## Proteome of rat heart tissue from young and aged normotensive and spontaneously hypertensive rats (1 to 336 of 4035)

Whole hearts were taken from young and aged rats, either healthy controls or spontaneously hypertensive rats (SHR), an inbred strain that develops high blood pressure without intervention and is a common model of hypertensive heart disease. The tissue proteins were extracted and measured together here to show what the heart contains overall, not how the groups differ.

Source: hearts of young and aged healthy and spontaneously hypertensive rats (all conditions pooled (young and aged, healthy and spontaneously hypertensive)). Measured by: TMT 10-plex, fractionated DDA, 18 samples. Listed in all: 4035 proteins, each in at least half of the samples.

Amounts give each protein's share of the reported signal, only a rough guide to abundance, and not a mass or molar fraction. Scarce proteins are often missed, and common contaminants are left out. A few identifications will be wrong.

- XP_017447817.1 LOW QUALITY PROTEIN: titin isoform X1 — 6.3%
- XP_017455131.1 myosin-7 isoform X1 — 3.9%
- Actc1 Actin, alpha cardiac muscle 1 — 1%
- Myl2 Myosin regulatory light chain 2, ventricular/cardiac muscle isoform — 0.82%
- Atp5f1a ATP synthase F(1) complex subunit alpha, mitochondrial — 0.59%
- NP_001163796.1 alpha-actinin-2 — 0.57%
- XP_017450571.1 plectin isoform X1 — 0.55%
- Atp5f1b ATP synthase F(1) complex catalytic subunit beta, mitochondrial — 0.53%
- Dsp Desmoplakin — 0.53%
- Idh2 Isocitrate dehydrogenase [NADP], mitochondrial — 0.53%
- XP_006234566.1 myosin-binding protein C, cardiac-type isoform X1 — 0.52%
- Myl3 Myosin light chain 3 — 0.52%
- XP_017444245.1 neuroblast differentiation-associated protein AHNAK isoform X6 — 0.52%
- Atp2a2 Sarcoplasmic/endoplasmic reticulum calcium ATPase 2 — 0.49%
- XP_017455130.1 myosin-6 isoform X1 — 0.48%, detected in 9 of 18
- Aco2 Aconitate hydratase, mitochondrial — 0.46%
- NP_058935.2 myosin-6 — 0.44%, detected in 9 of 18
- Mb Myoglobin — 0.44%
- XP_006253451.1 myomesin-2 isoform X1 — 0.44%
- XP_017453129.1 obscurin isoform X1 — 0.44%
- Ryr2 Ryanodine receptor 2 — 0.4%
- Slc25a4 ADP/ATP translocase 1 — 0.39%
- Alb Albumin — 0.39%
- XP_006232034.1 NAD(P) transhydrogenase, mitochondrial isoform X1 — 0.38%
- Ckm Creatine kinase M-type — 0.37%
- NP_001178513.1 myomesin-1 — 0.36%
- XP_017457397.1 dystrophin isoform X2 — 0.34%
- Flnc Filamin-C — 0.33%
- Tpm1 Tropomyosin alpha-1 chain — 0.33%, detected in 9 of 18
- Gapdh Glyceraldehyde-3-phosphate dehydrogenase — 0.33%
- NP_001121124.1 creatine kinase S-type, mitochondrial precursor — 0.32%
- Ogdh 2-oxoglutarate dehydrogenase complex component E1 — 0.31%
- XP_008764429.1 tropomyosin alpha-1 chain isoform X2 — 0.31%, detected in 9 of 18
- Dync1h1 Cytoplasmic dynein 1 heavy chain 1 — 0.3%
- Des Desmin — 0.29%
- Fabp3 Fatty acid-binding protein, heart — 0.29%
- Mdh2 Malate dehydrogenase, mitochondrial — 0.29%
- NP_036770.1 glycogen phosphorylase, muscle form — 0.29%
- XP_006251701.2 vinculin isoform X1 — 0.28%
- Ldhb L-lactate dehydrogenase B chain — 0.28%
- Tnni3 Troponin I, cardiac muscle — 0.28%
- XP_017449341.1 basement membrane-specific heparan sulfate proteoglycan core protein isoform X2 — 0.27%
- XP_008768680.1 spectrin beta chain, non-erythrocytic 1 isoform X1 — 0.26%
- XP_017445977.1 laminin subunit alpha-2 isoform X1 — 0.26%
- Got2 Aspartate aminotransferase, mitochondrial — 0.26%
- Acaa2 3-ketoacyl-CoA thiolase, mitochondrial — 0.26%
- Acadl Long-chain specific acyl-CoA dehydrogenase, mitochondrial — 0.25%
- Hadha Trifunctional enzyme subunit alpha, mitochondrial — 0.24%
- XP_008760424.1 fibrillin-1 isoform X1 — 0.24%
- Hspa8 Heat shock cognate 71 kDa protein — 0.23%
- NP_001178623.1 nebulette — 0.22%
- Eno1 Alpha-enolase — 0.22%
- XP_017444263.1 fructose-bisphosphate aldolase A isoform X1 — 0.21%
- Acsl1 Long-chain-fatty-acid--CoA ligase 1 — 0.2%
- Acadvl Very long-chain specific acyl-CoA dehydrogenase, mitochondrial — 0.2%
- Hspa9 Stress-70 protein, mitochondrial — 0.2%
- Lrpprc Leucine-rich PPR motif-containing protein, mitochondrial — 0.2%
- Hspd1 60 kDa heat shock protein, mitochondrial — 0.19%
- XP_006249902.1 troponin T, cardiac muscle isoform X11 — 0.19%
- XP_008759897.1 spectrin alpha chain, non-erythrocytic 1 isoform X3 — 0.19%, detected in 9 of 18
- C3 Complement C3 — 0.19%
- Cs Citrate synthase, mitochondrial — 0.19%
- Ndufs1 NADH-ubiquinone oxidoreductase 75 kDa subunit, mitochondrial — 0.19%
- Acat1 Acetyl-CoA acetyltransferase, mitochondrial — 0.18%
- XP_006243252.1 pyruvate kinase PKM isoform X2 — 0.18%
- XP_006254292.1 ATP synthase subunit gamma, mitochondrial isoform X2 — 0.18%
- XP_008761896.1 talin-1 isoform X1 — 0.18%
- NP_037326.2 myosin-9 — 0.18%
- NP_077070.2 annexin A6 — 0.17%
- Pgk1 Phosphoglycerate kinase 1 — 0.17%
- NP_001257717.1 phosphate carrier protein, mitochondrial isoform 1 — 0.17%
- Got1 Aspartate aminotransferase, cytoplasmic — 0.17%
- XP_008759895.1 spectrin alpha chain, non-erythrocytic 1 isoform X1 — 0.17%, detected in 9 of 18
- Mdh1 Malate dehydrogenase, cytoplasmic — 0.17%
- Oxct1 Succinyl-CoA:3-ketoacid coenzyme A transferase 1, mitochondrial — 0.17%
- NP_001029277.1 troponin C, slow skeletal and cardiac muscles — 0.16%
- NP_446418.1 laminin subunit gamma-1 precursor — 0.16%
- NP_001004072.2 pyruvate dehydrogenase E1 component subunit alpha, somatic form, mitochondrial precursor — 0.16%
- XP_006233644.1 tubulin beta-4B chain isoform X1 — 0.16%
- XP_008764626.1 talin-2 isoform X2 — 0.16%
- Aldh6a1 Methylmalonate-semialdehyde/malonate-semialdehyde dehydrogenase [acylating], mitochondrial — 0.16%
- Hadhb Trifunctional enzyme subunit beta, mitochondrial — 0.16%
- Atp5po ATP synthase peripheral stalk subunit OSCP, mitochondrial — 0.15%
- Uqcrc2 Cytochrome b-c1 complex subunit 2, mitochondrial — 0.15%
- Eef2 Elongation factor 2 — 0.15%
- XP_017445843.1 sorbin and SH3 domain-containing protein 1 isoform X1 — 0.15%
- Cycs Cytochrome c, somatic — 0.15%
- NP_001101857.2 succinyl-CoA ligase — 0.15%
- Tf Serotransferrin — 0.15%
- XP_003750702.2 triosephosphate isomerase — 0.15%
- Cox4i1 Cytochrome c oxidase subunit 4 isoform 1, mitochondrial — 0.15%
- XP_006249447.1 aldehyde dehydrogenase, mitochondrial isoform X1 — 0.15%
- XP_008765564.1 collagen alpha-3(VI) chain isoform X3 — 0.15%
- XP_008761212.1 MICOS complex subunit Mic60 isoform X14 — 0.15%
- Atp1a1 Sodium/potassium-transporting ATPase subunit alpha-1 — 0.14%
- Fh Fumarate hydratase, mitochondrial — 0.14%
- NP_001102034.1 glycogen debranching enzyme — 0.14%
- XP_006236820.1 dysferlin isoform X4 — 0.14%
- Vdac1 Non-selective voltage-gated ion channel VDAC1 — 0.14%
- Hba1 Hemoglobin subunit alpha-1/2 — 0.14%
- Dld Dihydrolipoyl dehydrogenase, mitochondrial — 0.14%
- NP_942037.2 electron transfer flavoprotein-ubiquinone oxidoreductase, mitochondrial precursor — 0.14%
- Cryab Alpha-crystallin B chain — 0.14%
- Ndufs2 NADH dehydrogenase [ubiquinone] iron-sulfur protein 2, mitochondrial — 0.13%
- Atp5pd ATP synthase peripheral stalk subunit d, mitochondrial — 0.13%
- NP_001006973.1 NADH dehydrogenase [ubiquinone] flavoprotein 1, mitochondrial — 0.13%
- Sdha Succinate dehydrogenase [ubiquinone] flavoprotein subunit, mitochondrial — 0.13%
- XP_017452344.1 collagen alpha-3(VI) chain isoform X7 — 0.13%, detected in 9 of 18
- XP_006247169.1 clathrin heavy chain 1 isoform X1 — 0.13%
- XP_003750819.1 sarcalumenin isoform X1 — 0.13%
- XP_006229631.1 filamin-A isoform X1 — 0.13%
- NP_001185509.1 nascent polypeptide-associated complex subunit alpha isoform 2 — 0.13%
- NP_001128336.1 AFG3-like protein 2 — 0.13%
- Cpt2 Carnitine O-palmitoyltransferase 2, mitochondrial — 0.12%
- Fhl2 Four and a half LIM domains protein 2 — 0.12%
- XP_006248559.1 dynamin-like 120 kDa protein, mitochondrial isoform X1 — 0.12%
- XP_017446988.1 glycogen phosphorylase, brain form isoform X1 — 0.12%
- XP_006231706.1 nebulin-related-anchoring protein isoform X1 — 0.12%
- Tufm Elongation factor Tu, mitochondrial — 0.12%
- XP_006229294.1 L-lactate dehydrogenase A chain isoform X1 — 0.12%
- NP_001002016.2 prelamin-A/C — 0.12%
- Etfb Electron transfer flavoprotein subunit beta — 0.12%
- XP_003750185.1 laminin subunit beta-1 isoform X1 — 0.12%
- Uqcrc1 Cytochrome b-c1 complex subunit 1, mitochondrial — 0.12%
- Lamb2 Laminin subunit beta-2 — 0.12%
- Cox5b Cytochrome c oxidase subunit 5B, mitochondrial — 0.12%
- Hadh Hydroxyacyl-coenzyme A dehydrogenase, mitochondrial — 0.12%
- Nme2 Nucleoside diphosphate kinase B — 0.12%
- Dlat Dihydrolipoyllysine-residue acetyltransferase component of pyruvate dehydrogenase complex, mitochondrial — 0.12%
- Echs1 Enoyl-CoA hydratase, mitochondrial — 0.12%
- XP_017445889.1 actin-binding LIM protein 1 isoform X1 — 0.12%
- Gpi Glucose-6-phosphate isomerase — 0.12%
- Hsp90ab1 Heat shock protein HSP 90-beta — 0.12%
- Speg Striated muscle-specific serine/threonine-protein kinase — 0.11%
- Hk1 Hexokinase-1 — 0.11%
- Casq2 Calsequestrin-2 — 0.11%
- XP_006233326.1 myozenin-2 isoform X1 — 0.11%
- Pdhb Pyruvate dehydrogenase E1 component subunit beta, mitochondrial — 0.11%
- XP_006243875.1 microtubule-associated protein 4 isoform X1 — 0.11%
- XP_008769143.2 von Willebrand factor A domain-containing protein 8 isoform X1 — 0.11%
- Pgam2 Phosphoglycerate mutase 2 — 0.11%
- NP_001011908.2 spectrin alpha chain, erythrocytic 1 — 0.11%
- P56571 ES1 protein homolog, mitochondrial — 0.11%
- XP_006231851.1 cardiomyopathy-associated protein 5 — 0.11%
- Sdhb Succinate dehydrogenase [ubiquinone] iron-sulfur subunit, mitochondrial — 0.11%
- Vcp Transitional endoplasmic reticulum ATPase — 0.11%
- Idh3a Isocitrate dehydrogenase [NAD] subunit alpha, mitochondrial — 0.11%
- Msn Moesin — 0.11%
- Trim72 Tripartite motif-containing protein 72 — 0.11%
- Etfa Electron transfer flavoprotein subunit alpha, mitochondrial — 0.11%
- Jup Junction plakoglobin — 0.1%
- NP_001007146.1 catenin alpha-1 — 0.1%
- NP_001164071.1 myosin-11 — 0.1%
- Acadm Medium-chain specific acyl-CoA dehydrogenase, mitochondrial — 0.1%
- Hspa4 Heat shock 70 kDa protein 4 — 0.1%
- XP_213954.4 nidogen-1 isoform X1 — 0.1%
- NP_001178739.1 tensin-1 — 0.1%
- Atp5pb ATP synthase peripheral stalk subunit b, mitochondrial — 0.1%
- XP_006242242.1 carnitine O-palmitoyltransferase 1, muscle isoform isoform X1 — 0.1%
- Cox5a Cytochrome c oxidase subunit 5A, mitochondrial — 0.098%
- Ywhae 14-3-3 protein epsilon — 0.098%
- Hsdl2 Hydroxysteroid dehydrogenase-like protein 2 — 0.098%
- Hspa5 Endoplasmic reticulum chaperone BiP — 0.098%
- A1m Alpha-1-macroglobulin — 0.097%
- Acads Short-chain specific acyl-CoA dehydrogenase, mitochondrial — 0.097%
- Hpx Hemopexin — 0.096%
- Vdac2 Non-selective voltage-gated ion channel VDAC2 — 0.095%
- XP_008760194.1 calcium-binding mitochondrial carrier protein Aralar1 isoform X1 — 0.095%
- P11517 Hemoglobin subunit beta-2 — 0.095%
- Anxa5 Annexin A5 — 0.093%
- Hsp90aa1 Heat shock protein HSP 90-alpha — 0.093%
- Ccdc141 Coiled-coil domain-containing protein 141 — 0.092%
- Eif3a Eukaryotic translation initiation factor 3 subunit A — 0.092%
- P4hb Protein disulfide-isomerase — 0.092%
- Mug1 Murinoglobulin-1 — 0.091%
- Pdia3 Protein disulfide-isomerase A3 — 0.091%
- Myo1c Unconventional myosin-Ic — 0.09%
- Sod2 Superoxide dismutase [Mn], mitochondrial — 0.09%
- Akr1b1 Aldo-keto reductase family 1 member B1 — 0.09%
- XP_006234888.1 microtubule-associated protein 1A isoform X1 — 0.09%
- Ndufa9 NADH dehydrogenase [ubiquinone] 1 alpha subcomplex subunit 9, mitochondrial — 0.089%
- NP_536320.1 puromycin-sensitive aminopeptidase precursor — 0.088%
- Ehd1 EH domain-containing protein 1 — 0.088%
- Vim Vimentin — 0.087%
- Ndufa10 NADH dehydrogenase [ubiquinone] 1 alpha subcomplex subunit 10, mitochondrial — 0.087%
- XP_017447177.1 xin actin-binding repeat-containing protein 2 isoform X1 — 0.086%, detected in 9 of 18
- XP_006228857.1 cytochrome c oxidase subunit 6B1 isoform X1 — 0.086%
- NP_058729.2 phosphoglucomutase-1 — 0.086%
- NP_001094211.1 collagen alpha-2(VI) chain precursor — 0.085%
- Slc25a13 Electrogenic aspartate/glutamate antiporter SLC25A13, mitochondrial — 0.085%
- NP_001178538.1 laminin subunit alpha-5 precursor — 0.084%
- Eno3 Beta-enolase — 0.083%
- XP_006240382.1 acyl-coenzyme A thioesterase 2, mitochondrial isoform X1 — 0.083%
- Pfkm ATP-dependent 6-phosphofructokinase, muscle type — 0.083%
- Ivd Isovaleryl-CoA dehydrogenase, mitochondrial — 0.082%
- Park7 Parkinson disease protein 7 homolog — 0.082%
- Acad9 Complex I assembly factor ACAD9, mitochondrial — 0.081%
- Uba1 Ubiquitin-like modifier-activating enzyme 1 — 0.08%
- XP_006253501.1 protein ADP-ribosylarginine hydrolase-like protein 1 isoform X1 — 0.08%
- NP_001094220.1 succinyl-CoA ligase — 0.08%
- Uqcrfs1 Cytochrome b-c1 complex subunit Rieske, mitochondrial — 0.079%
- XP_215375.5 collagen alpha-1(VI) chain — 0.079%
- XP_017448986.1 microtubule-actin cross-linking factor 1 isoform X1 — 0.079%
- Crat Carnitine O-acetyltransferase — 0.079%
- Eef1a1 Elongation factor 1-alpha 1 — 0.078%
- Hnrnpa2b1 Heterogeneous nuclear ribonucleoproteins A2/B1 — 0.078%
- NP_445764.1 lipoamide acyltransferase component of branched-chain alpha-keto acid dehydrogenase complex, mitochondrial — 0.078%
- Ehd2 EH domain-containing protein 2 — 0.077%
- NP_387502.1 amine oxidase [flavin-containing] A — 0.076%
- NP_058726.2 propionyl-CoA carboxylase beta chain, mitochondrial precursor — 0.076%
- Tpp2 Tripeptidyl-peptidase 2 — 0.075%
- XP_006250487.1 bifunctional glutamate/proline--tRNA ligase isoform X1 — 0.075%
- Hsp90b1 Endoplasmin — 0.075%
- NP_001101961.2 NADP-dependent malic enzyme, mitochondrial — 0.075%
- Cox6c2 Cytochrome c oxidase subunit 6C-2 — 0.075%
- Pkp2 Plakophilin-2 — 0.074%
- NP_001121025.1 cytochrome b-c1 complex subunit 7 — 0.074%
- NP_001019914.1 UTP--glucose-1-phosphate uridylyltransferase — 0.074%
- Gstm2 Glutathione S-transferase Mu 2 — 0.074%
- Mt-co2 Cytochrome c oxidase subunit 2 — 0.074%
- NP_001100242.2 NADH dehydrogenase [ubiquinone] 1 alpha subcomplex subunit 7 — 0.073%
- Gdi2 Rab GDP dissociation inhibitor beta — 0.073%
- Acsf2 Medium-chain acyl-CoA ligase ACSF2, mitochondrial — 0.073%
- XP_006247058.1 protein unc-45 homolog B isoform X1 — 0.073%
- XP_006240368.1 dihydrolipoyllysine-residue succinyltransferase component of 2-oxoglutarate dehydrogenase complex, mitochondrial isoform X1 — 0.073%
- Aco1 Cytoplasmic aconitate hydratase — 0.072%
- Letm1 Mitochondrial proton/calcium exchanger protein — 0.072%
- NP_001264123.1 cytochrome c-1 — 0.072%
- Tuba4a Tubulin alpha-4A chain — 0.071%
- XP_006251842.1 filamin-B isoform X1 — 0.071%
- Decr1 2,4-dienoyl-CoA reductase [(3E)-enoyl-CoA-producing], mitochondrial — 0.071%
- Prdx1 Peroxiredoxin-1 — 0.071%
- Aifm1 Apoptosis-inducing factor 1, mitochondrial — 0.07%
- Idh1 Isocitrate dehydrogenase [NADP] cytoplasmic — 0.07%
- Ak1 Adenylate kinase isoenzyme 1 — 0.07%
- Suclg1 Succinate--CoA ligase [ADP/GDP-forming] subunit alpha, mitochondrial — 0.07%
- NP_001102913.1 NADH dehydrogenase [ubiquinone] 1 beta subcomplex subunit 10 — 0.07%
- Glud1 Glutamate dehydrogenase 1, mitochondrial — 0.069%
- Samm50 Sorting and assembly machinery component 50 homolog — 0.069%
- Atic Bifunctional purine biosynthesis protein ATIC — 0.069%
- NP_001099994.1 acetyl-coenzyme A synthetase 2-like, mitochondrial — 0.069%
- Hibch 3-hydroxyisobutyryl-CoA hydrolase, mitochondrial — 0.069%
- NP_001288271.1 tropomyosin alpha-1 chain isoform Tpm1.2st — 0.068%
- Slc25a11 Mitochondrial 2-oxoglutarate/malate carrier protein — 0.068%
- Trap1 Heat shock protein 75 kDa, mitochondrial — 0.068%
- XP_006252612.1 sarcolemmal membrane-associated protein isoform X10 — 0.068%
- Sorbs2 Sorbin and SH3 domain-containing protein 2 — 0.068%
- Lonp1 Lon protease homolog, mitochondrial — 0.067%
- Phb2 Prohibitin-2 — 0.067%
- NP_001099623.1 NADH dehydrogenase [ubiquinone] 1 alpha subcomplex subunit 2 — 0.067%
- Ywhag 14-3-3 protein gamma — 0.067%
- NP_037098.1 10 kDa heat shock protein, mitochondrial — 0.067%
- Gpd1 Glycerol-3-phosphate dehydrogenase [NAD(+)], cytoplasmic — 0.066%
- Stip1 Stress-induced-phosphoprotein 1 — 0.066%
- NP_001257890.1 ceruloplasmin isoform 2 precursor — 0.065%
- Sod1 Superoxide dismutase [Cu-Zn] — 0.065%
- NP_001101959.2 ras GTPase-activating-like protein IQGAP1 — 0.065%
- Actn4 Alpha-actinin-4 — 0.065%
- NP_001099764.1 acyl carrier protein, mitochondrial — 0.065%
- NP_476481.1 serine/threonine-protein phosphatase 2A 65 kDa regulatory subunit A alpha isoform — 0.065%
- XP_017455238.1 LIM domain only protein 7 isoform X1 — 0.065%
- NP_059002.2 enoyl-CoA delta isomerase 1, mitochondrial precursor — 0.064%
- Apoa1 Apolipoprotein A-I — 0.064%
- XP_006229299.1 cysteine and glycine-rich protein 3 isoform X1 — 0.064%, detected in 9 of 18
- NP_001121156.1 cytochrome c oxidase subunit NDUFA4 — 0.064%
- Atp5mg ATP synthase F(0) complex subunit g, mitochondrial — 0.064%
- NP_001264095.1 LIM domain-binding protein 3 isoform 2 — 0.064%, detected in 9 of 18
- NP_001100065.1 histone-lysine N-methyltransferase SMYD1 — 0.064%
- XP_017449632.1 spectrin beta chain, erythrocytic isoform X1 — 0.063%
- Prdx6 Peroxiredoxin-6 — 0.063%
- XP_006256714.1 ATP-dependent RNA helicase DDX3X isoform X2 — 0.063%
- Synpo2 Synaptopodin-2 — 0.063%
- XP_006253420.1 voltage-dependent anion-selective channel protein 3 isoform X1 — 0.063%
- XP_017453734.1 acetyl-CoA carboxylase 2 isoform X1 — 0.063%
- Xirp2 Xin actin-binding repeat-containing protein 2 — 0.062%
- NP_001101556.1 early endosome antigen 1 — 0.062%
- XP_008769995.2 histone H3.1 — 0.062%
- Hsd17b10 3-hydroxyacyl-CoA dehydrogenase type-2 — 0.062%
- Cat Catalase — 0.062%
- Ech1 Delta(3,5)-Delta(2,4)-dienoyl-CoA isomerase, mitochondrial — 0.061%
- XP_017445175.1 major vault protein isoform X1 — 0.061%
- Selenbp1 Methanethiol oxidase — 0.061%
- C4 Complement C4 — 0.061%
- NP_001011936.1 BAG family molecular chaperone regulator 3 — 0.061%
- Hsd17b4 Peroxisomal multifunctional enzyme type 2 — 0.061%
- Tgm2 Protein-glutamine gamma-glutamyltransferase 2 — 0.061%
- Wdr1 WD repeat-containing protein 1 — 0.06%
- Col1a1 Collagen alpha-1(I) chain — 0.06%
- Nexn Nexilin — 0.06%
- XP_017454497.1 LOW QUALITY PROTEIN: isoleucine--tRNA ligase, mitochondrial isoform X1 — 0.06%
- NP_001124014.1 beta-1-syntrophin — 0.06%
- Canx Calnexin — 0.06%
- Anxa2 Annexin A2 — 0.06%
- NP_445817.1 fatty acid-binding protein, adipocyte — 0.059%
- Calr Calreticulin — 0.059%
- NP_001100900.1 pyruvate dehydrogenase phosphatase regulatory subunit, mitochondrial — 0.059%
- Timm44 Mitochondrial import inner membrane translocase subunit TIM44 — 0.059%
- Hbb Hemoglobin subunit beta-1 — 0.059%
- XP_006250863.1 peptidyl-prolyl cis-trans isomerase A — 0.059%
- Atp5pf ATP synthase peripheral stalk subunit F6, mitochondrial — 0.059%
- XP_006249448.1 acyl-CoA dehydrogenase family member 10 isoform X1 — 0.059%
- XP_006245214.1 fibronectin isoform X3 — 0.059%, detected in 9 of 18
- Tomm70 Mitochondrial import receptor subunit TOM70 — 0.058%
- XP_008764923.1 xin actin-binding repeat-containing protein 1 isoform X1 — 0.058%
- Lmnb1 Lamin-B1 — 0.058%
- NP_112248.2 adenylate kinase 2, mitochondrial isoform a — 0.058%
- Dctn1 Dynactin subunit 1 — 0.057%
- Hnrnpm Heterogeneous nuclear ribonucleoprotein M — 0.057%
- XP_006248643.1 eukaryotic translation initiation factor 4 gamma 1 isoform X1 — 0.057%
- Gfm1 Elongation factor G, mitochondrial — 0.057%
- Cand1 Cullin-associated NEDD8-dissociated protein 1 — 0.057%
- XP_006254536.1 desmoglein-2 — 0.057%
- Klhl41 Kelch-like protein 41 — 0.057%
- XP_006251818.1 fermitin family homolog 2 isoform X1 — 0.057%
- NP_001099959.1 NADH dehydrogenase [ubiquinone] iron-sulfur protein 3, mitochondrial — 0.056%
- Ap2b1 AP-2 complex subunit beta — 0.056%
- Mccc2 Methylcrotonoyl-CoA carboxylase beta chain, mitochondrial — 0.056%
- XP_006230751.2 pyruvate carboxylase, mitochondrial isoform X1 — 0.056%
- Mylk3 Myosin light chain kinase 3 — 0.056%
- Anxa3 Annexin A3 — 0.056%
- NP_001100251.2 NADH dehydrogenase [ubiquinone] 1 alpha subcomplex subunit 12 — 0.055%
- Aldh9a1 4-trimethylaminobutyraldehyde dehydrogenase — 0.055%
- NP_001099792.1 NADH dehydrogenase [ubiquinone] iron-sulfur protein 8, mitochondrial — 0.055%
- XP_017452113.1 vigilin isoform X1 — 0.055%
- Kif5b Kinesin-1 heavy chain — 0.054%
- NP_001017486.1 protein NipSnap homolog 2 — 0.054%
- XP_008766535.1 probable ATP-dependent RNA helicase DDX5 isoform X1 — 0.054%
- XP_006251204.1 grpE protein homolog 1, mitochondrial isoform X1 — 0.054%
- Ywhaz 14-3-3 protein zeta/delta — 0.054%
- XP_006254092.1 supervillin isoform X7 — 0.054%
- XP_008762796.1 rho-associated protein kinase 2 isoform X1 — 0.054%
- NP_446417.2 mitochondrial carnitine/acylcarnitine carrier protein — 0.054%
- XP_017455697.1 LIM domain-binding protein 3 isoform X2 — 0.053%, detected in 9 of 18
- Phb1 Prohibitin 1 — 0.053%
- Ckb Creatine kinase B-type — 0.053%
- Rars1 Arginine--tRNA ligase, cytoplasmic — 0.053%

The top of the list is dominated by the contractile sarcomere (titin, cardiac myosin heavy and light chains, cardiac actin, myosin-binding protein C, troponin I) and by mitochondrial energy metabolism, including ATP synthase, citric acid cycle enzymes and fatty acid oxidation enzymes, as expected for a muscle that runs mainly on oxidative metabolism. Myoglobin, creatine kinases and heart-type fatty acid-binding protein are also prominent. Albumin comes at least partly from blood retained in the tissue.